# Large ribosomal subunit protein mL51 (Mrpl51), Mus musculus

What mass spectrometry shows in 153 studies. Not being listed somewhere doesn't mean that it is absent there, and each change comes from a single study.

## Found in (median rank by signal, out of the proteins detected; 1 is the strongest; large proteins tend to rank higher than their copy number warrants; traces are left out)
primary neurons	no. 58 of 9200 (1 study)
pancreas	no. 610 of 7900 (1 study)
spinal cord stem cell cultures	no. 870 of 7700 (1 study)
feces	no. 310 of 990 (1 study)
intestinal crypts	no. 1000 of 4100 (1 study)
hippocampal neurons	no. 1700 of 8000 (1 study)
cardiomyocytes	no. 1400 of 5800 (2 studies, 880 to 2000)
heart	no. 1900 of 4900 (9 studies, middle half 1700 to 2800)
neural progenitor cells	no. 2300 of 6300 (1 study)
heart left ventricle	no. 1900 of 4200 (3 studies, 770 to 2300)
primary myoblasts	no. 2300 of 6000 (1 study)
kidney glomerulus	no. 2800 of 8800 (1 study)
peritoneal macrophages	no. 2500 of 6800 (1 study)
brown adipose tissue	no. 2500 of 6000 (5 studies, 2200 to 3600)
cardiac endothelial cells	no. 1500 of 2100 (1 study)
colon epithelial cells	no. 2500 of 6200 (2 studies, 2500 to 2600)
GT1-7 cells	no. 2100 of 4200 (1 study)
Y1 cells	no. 2000 of 3400 (1 study)
liver-recruited macrophages	no. 2300 of 4600 (1 study)
heart infarct border zone	no. 1900 of 2900 (1 study)
adipose tissue	no. 2900 of 6500 (1 study)
BV-2 cells	no. 3100 of 7100 (2 studies, 2800 to 3400)
embryonic stem cells	no. 3000 of 6400 (8 studies, middle half 2000 to 3700)
quadriceps muscle	no. 2100 of 3100 (1 study)
right ventricle	no. 2700 of 5000 (2 studies, 2400 to 2900)
blood myeloid cells	no. 3100 of 6000 (1 study)
soleus muscle	no. 2900 of 5100 (2 studies, 2100 to 3600)
kidney	no. 3400 of 7100 (6 studies, 2400 to 5300)
left ventricle	no. 2800 of 4900 (3 studies, 2200 to 3700)
small cell lung cancer cells	no. 3100 of 5700 (1 study)
epididymal white adipose tissue	no. 2800 of 4800 (1 study)
mIMCD-3 cells	no. 2900 of 5100 (2 studies, 2700 to 3100)
small intestine	no. 3400 of 6900 (1 study)
pancreatic cancer cells	no. 3500 of 7100 (1 study)
colon	no. 3900 of 8800 (3 studies, 370 to 4300)
CD8+ T cells	no. 3500 of 6900 (6 studies, 2000 to 4300)
activated splenocytes	no. 3000 of 5000 (1 study)
intestinal epithelial cells	no. 3600 of 7300 (1 study)
J774A.1 cells	no. 3300 of 5900 (1 study)
RAW264.7 cells	no. 3200 of 5500 (2 studies, 3000 to 3400)
cortical neurons	no. 3700 of 7300 (2 studies, 3500 to 4000)
iKras PDAC cells	no. 3200 of 5100 (1 study)
embryonic cerebral cortex	no. 3300 of 5300 (1 study)
immortalized bone marrow-derived macrophages	no. 3200 of 5100 (3 studies, 2100 to 3500)
B16-F10 cells	no. 3900 of 7400 (1 study)
neuroblastoma tumor	no. 4100 of 8200 (2 studies, 3800 to 4500)
embryonic fibroblasts	no. 3900 of 7300 (6 studies, 1400 to 5200)
Th2 cells	no. 3900 of 7100 (1 study)
liver	no. 3600 of 6200 (18 studies, middle half 2300 to 4200)
lung adenocarcinoma cells	no. 3500 of 5500 (1 study)
brain	no. 3800 of 6600 (5 studies, 940 to 4300)
Hepa 1-6 cells	no. 4200 of 7800 (1 study)
T cells	no. 3800 of 6100 (1 study)
LLC cells	no. 3600 of 5500 (1 study)
LM3 cells	no. 3800 of 5800 (1 study)
hepatocytes	no. 4200 of 7100 (2 studies, 4200 to 4300)
IMG microglial cells	no. 4600 of 7700 (2 studies, 4000 to 5100)
lymph node T cells	no. 4400 of 7000 (1 study)
bone marrow inflammatory monocytes	no. 4300 of 6700 (1 study)
fibroblasts	no. 4700 of 7900 (1 study)
pluripotent stem cells	no. 4400 of 7000 (1 study)
hippocampus	no. 4700 of 7600 (2 studies, 3500 to 5800)
diaphragm	no. 4200 of 6100 (1 study)
NIH-3T3 cells	no. 4500 of 6800 (1 study)
spermatogonia	no. 4700 of 7300 (1 study)
spinal cord macrophages	no. 5100 of 8400 (1 study)
muscle stem cells	no. 4700 of 6900 (1 study)
posterior presomitic mesoderm	no. 4900 of 7400 (1 study)
somites	no. 5000 of 7500 (1 study)
hepatoma cells	no. 5300 of 8600 (1 study)
bone marrow-derived macrophages	no. 5100 of 7800 (1 study)
subcutaneous adipose tissue	no. 5400 of 8700 (1 study)
anterior presomitic mesoderm	no. 5100 of 7500 (1 study)
visceral adipose tissue	no. 5500 of 8700 (1 study)
embryo head	no. 5200 of 7400 (1 study)
stomach	no. 5400 of 7700 (1 study)
striatum	no. 5400 of 7800 (1 study)

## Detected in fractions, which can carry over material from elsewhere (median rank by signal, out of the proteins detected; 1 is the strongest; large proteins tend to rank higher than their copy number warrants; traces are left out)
heart, mitochondria	no. 320 of 1300 (1 study)
brown adipocytes, mitochondria	no. 950 of 3200 (1 study)

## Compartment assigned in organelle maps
mitochondrion	liver, E14TG2a cells

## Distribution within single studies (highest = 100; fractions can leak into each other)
left ventricle 100, right ventricle 76, left atrium 18, right atrium 17
blastocyst 100, 8-cell embryo 35, morula 31, MII oocytes 24, down to 4-cell embryo 12
BV-2 cells 100, microglia 14, cultured microglia 3
dorsal spinal cord 100, dorsal root ganglion 3

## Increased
FACS-sorted blood progenitor cells from mice | GATA-2 -77 enhancer mutant vs wild type | 1.6-fold (n=3)
primary CD4+ T cells from mice transduced with an empty vector | CD3/CD28 activation for 48 h vs non-stimulated, empty vector | 2.2-fold (n=4)
CD8+ T cells from wild-type mice | CD3/CD28 stimulation for 48 h vs not stimulated, Foxk1 knockout | 2.9-fold (n=4)
mouse embryonic fibroblasts and early iPSC colonies during reprogramming with Yamanaka factors | CYLD-deficient vs wild-type, day 4 of reprogramming | 1.8-fold (n=3)
Percoll-purified mitochondria from hearts of mice | Mterf4 knockout vs control | quantified only in Mterf4 KO (n=4)
mouse embryonic fibroblast (MEF) cells | osmotic stress (sucrose 450 mosm/L, 24 h) vs control medium, both mock transfected | quantified only in mock osmotic (n=5)
subcutaneous white adipose tissue of male C57BL/6J mice | cold (5 °C) vs thermoneutral (30 °C), 3 weeks | quantified only in sWAT cold (n=5)

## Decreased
B cells purified from lymph nodes of adult C57BL/6 mice | anti-CD40 (40 h) vs naive | 1.7-fold (n=3)
interscapular brown adipose tissue of mice | high-fat diet vs normal chow diet | 1.5-fold (n=4)
in vitro activated cytotoxic T lymphocytes from mouse, maintained in IL-2 | Usp30 knockout vs wild type, IL-2 maintained | 12-fold (n=4)
in vitro activated cytotoxic T lymphocytes from mouse, maintained in IL-2 | Usp30 knockout vs wild type, both restimulated with anti-CD3 for 4.5 h | 27-fold (n=4)
in vitro activated cytotoxic T lymphocytes from mouse, maintained in IL-2 | Usp30 knockout vs wild type, both restimulated with anti-CD3 for 4.5 h plus cycloheximide | 26-fold (n=4)
ZFP143-FKBP knock-in E14 mouse embryonic stem cells | dTAG-V1 (24 h) vs DMSO | 1.5-fold (n=4)
mouse EPP2 pancreatic cancer cells with doxycycline-induced Cas9 | 50 nM rapamycin (40 h) vs DMSO in Elp3 knockout cells | 1.9-fold (n=5)
ultrapure mitochondria isolated from hearts of 17-week-old mice | Ssbp1 knockout vs control | 2.2-fold (n=5)
Percoll-purified mitochondria from hearts of mice | Polrmt knockout vs control | quantified only in Polrmt control (n=9)
ultrapure mitochondria isolated from liver of adult male C57BL/6N mice on a chow diet | IMT vs vehicle, both on a chow diet | 10-fold (n=3)
mouse macrophages in culture | Neisseria OMVs (50 µg/mL, 24 h) vs PBS | 1.5-fold (n=3)
oocytes isolated from mouse ovaries | postnatal day 5 vs day 2 | 1.8-fold (n=6)
oocytes isolated from mouse ovaries | postnatal day 10 vs day 5 | 1.6-fold (n=6)
right ventricle of mice | Pkp2 conditional knockout vs control | 1.5-fold (n=5)
skeletal muscle of C57BL/6N mice | CAG-TFAM overexpression vs control | 3.7-fold (n=4)
spleen of C57BL/6J mice | 4 weeks vs 1 week of age | 1.6-fold (n=10)

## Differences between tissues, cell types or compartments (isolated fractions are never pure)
Mus musculus | dorsal spinal cord vs dorsal root ganglia | 31-fold higher (n=6)
Mus musculus nuclear extract | kidney vs liver, ZT4 | 2.1-fold higher (n=3)
heart tissue of mice | left atrium vs left ventricle | 5.2-fold lower (n=3)
mouse neural stem cells | nucleus vs whole cell input | 1.8-fold higher (n=4)
mouse neural stem cells | nucleus vs cytosol | 1.8-fold higher (n=4)
heart tissue of mice | right atrium vs right ventricle | 4.5-fold lower (n=3)